Title: ETS-related transcription factor Elf-3 (Elf3) in Mus musculus [Q3UPW2]

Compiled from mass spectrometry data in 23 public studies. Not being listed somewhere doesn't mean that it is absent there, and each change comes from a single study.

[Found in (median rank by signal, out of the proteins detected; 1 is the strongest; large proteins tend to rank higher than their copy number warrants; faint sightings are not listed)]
small intestine epithelium	no. 2000 of 4900 (1 study)
colon epithelium (Mus musculus with Citrobacter rodentium)	no. 2400 of 6300 (1 study)
intestinal epithelial cells	no. 2900 of 7300 (1 study)
colon epithelial cells	no. 3300 of 7300 (2 studies, 3100 to 3400)
colon (Mus musculus with Citrobacter rodentium)	no. 2700 of 4700 (1 study)
gastric epithelial cells	no. 2700 of 4400 (1 study)
blastocyst	no. 3200 of 5200 (2 studies, 3100 to 3400)
distal colon	no. 3600 of 6000 (1 study)
intestine	no. 4300 of 7800 (2 studies, 4100 to 4600)
embryonic stem cells	no. 4300 of 7700 (2 studies, 3800 to 4900)
proximal colon	no. 3800 of 5900 (1 study)
intestinal organoids	no. 3600 of 5300 (2 studies, 3200 to 4000)
colon	no. 5000 of 8800 (3 studies, 2700 to 5200)
ileum	no. 4200 of 6100 (1 study)
hepatoma cells	no. 6000 of 8600 (1 study)

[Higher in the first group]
chromatin purified by SPACE from 46C mouse embryonic stem cells; 2i + LIF medium vs serum + LIF medium: 5x (n=2)
intestinal epithelial cells isolated from the colon of mice; wild-type Citrobacter rodentium infection vs uninfected: 1.5x (n=2)

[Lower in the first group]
mouse embryonic stem cells (E14TG2a) differentiated towards epiblast-like cells; 24 h of epiblast-like cell induction vs untreated: 3.1x (n=4)
mouse embryonic stem cells (E14TG2a) differentiated towards epiblast-like cells; 72 h of epiblast-like cell induction vs untreated: quantified only in 0 min (n=4)
mouse E14Tg2a embryonic stem cells; serum/LIF steady state vs 2iL ground state: quantified only in 2iL ground state (n=3)
mouse E14Tg2a embryonic stem cells; epiblast-like stem cells (72 h) vs 2iL ground state: quantified only in 2iL ground state (n=3)
mouse E14Tg2a embryonic stem cells; 2iL to serum/LIF for 1 day vs 2iL: quantified only in 2iL ground state (n=3)
mouse E14Tg2a embryonic stem cells; 2iL to serum/LIF for 3 days vs 2iL: quantified only in 2iL ground state (n=3)
mouse E14Tg2a embryonic stem cells; 2iL to serum/LIF for 7 days vs 2iL: quantified only in 2iL ground state (n=3)
mini-gut organoids grown from mouse Lgr5+ intestinal stem cells in Matrigel; differentiated enterocyte-like state (Wnt inhibition with IWP-2) vs crypt-like state (Wnt stimulation with CHIR99021): 3.4x (n=3)
mini-gut organoids grown in Matrigel from mouse Lgr5+ intestinal stem cells; differentiated (Wnt inhibition, IWP-2) vs crypt-like (Wnt stimulation, CHIR99021): 3.4x (n=3)

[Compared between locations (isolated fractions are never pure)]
Mus musculus; Lgr5-high cells vs Lgr5-low cells: 8.8x higher (n=12)

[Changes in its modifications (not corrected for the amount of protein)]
S232 phosphorylation (Q3UPW2): mouse embryonic stem cells (E14TG2a) differentiated towards epiblast-like cells; 24 h of epiblast-like cell induction vs untreated: 5.1x lower (n=4)
S235 phosphorylation (Q3UPW2): mouse embryonic stem cells (E14TG2a) differentiated towards epiblast-like cells; 24 h of epiblast-like cell induction vs untreated: 5.6x lower (n=4)
S274 phosphorylation (Q3UPW2): isolated pancreatic islets of mice; norepinephrine (30 min) vs untreated: 1.6x lower (n=3)